# Tetratricopeptide repeat domain 13 (Ttc13) in Mus musculus

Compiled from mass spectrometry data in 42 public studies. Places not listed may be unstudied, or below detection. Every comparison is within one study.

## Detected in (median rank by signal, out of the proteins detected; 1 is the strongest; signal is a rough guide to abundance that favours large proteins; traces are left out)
* MIN6 cells	no. 1600 of 8300 (1 study)
* ML-1 cells	no. 1900 of 7000 (1 study)
* Th17 cells	no. 2000 of 6000 (1 study)
* colon	no. 2600 of 7500 (1 study)
* mini-oocytes	no. 2900 of 6000 (1 study)
* podocytes	no. 3200 of 7400 (1 study)
* fibroblasts	no. 3600 of 7900 (1 study)
* spermatogonia	no. 2800 of 4600 (1 study)
* full-grown oocytes	no. 2800 of 4200 (1 study)
* MH22a cells	no. 3600 of 6300 (1 study)
* hepatocytes	no. 3900 of 7100 (2 studies, 3700 to 4100)
* pluripotent stem cells	no. 3900 of 7000 (1 study)
* spinal cord neural stem cells	no. 3500 of 5400 (1 study)
* Th2 cells	no. 4200 of 7200 (2 studies, 3400 to 4900)
* embryonic fibroblasts	no. 4200 of 6800 (7 studies, 2700 to 4800)
* CD8+ T cells	no. 4500 of 7700 (3 studies, 3900 to 5500)
* IMG microglial cells	no. 4800 of 8100 (1 study)
* testis	no. 5300 of 9600 (2 studies, 5000 to 5600)
* liver	no. 5100 of 8600 (5 studies, 3600 to 6000)
* NSC-34 cells	no. 4400 of 6300 (1 study)
* blood progenitor cells	no. 5200 of 8300 (1 study)
* lung fibroblasts	no. 4900 of 7100 (1 study)
* glomeruli	no. 5800 of 9700 (1 study)
* hepatoma cells	no. 5700 of 8600 (1 study)
* kidney	no. 6500 of 11000 (1 study)
* brain	no. 7100 of 11000 (1 study)

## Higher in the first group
* primary CD4+ T cells from mice transduced with an empty vector | CD3/CD28 activation for 24 h vs non-stimulated, empty vector | 1.9x (n=4)
* primary CD4+ T cells from mice transduced with an empty vector | CD3/CD28 activation for 48 h vs non-stimulated, empty vector | 2.5x (n=4)
* CD8+ T cells from wild-type mice | CD3/CD28 stimulation for 48 h vs not stimulated, Foxk1 knockout | 1.6x (n=4)
* mouse embryonic fibroblasts and early iPSC colonies during reprogramming with Yamanaka factors | CYLD-deficient vs wild-type, day 3 of reprogramming | 1.6x (n=3)
* mouse embryonic fibroblasts and early iPSC colonies during reprogramming with Yamanaka factors | CYLD-deficient vs wild-type, day 4 of reprogramming | 1.5x (n=3)
* mouse MH22a hepatoma cells | tirapazamine-resistant subline (kept in 5 µM tirapazamine) vs parental line | 1.3x (n=3)

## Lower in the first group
* mouse embryonic stem cells (E14TG2a) differentiated towards epiblast-like cells | 72 h of epiblast-like cell induction vs untreated | 1.7x (n=4)
* epiblast-like cells differentiated for 48 h from mouse J1 embryonic stem cells vs naive mouse J1 embryonic stem cells cultured in 2i/LIF | epiblast-like cells (48 h differentiation) vs naive embryonic stem cells, both wild type | 4.7x (n=3)
* mouse kidney medullary (KM) cells | ethanol vs untreated, in Bbs4 knockout cells | quantified only in Bbs4 KO untreated (n=3)
* cultured primary mouse mast cells | IgE and IL-4 vs untreated | 1.5x (n=4)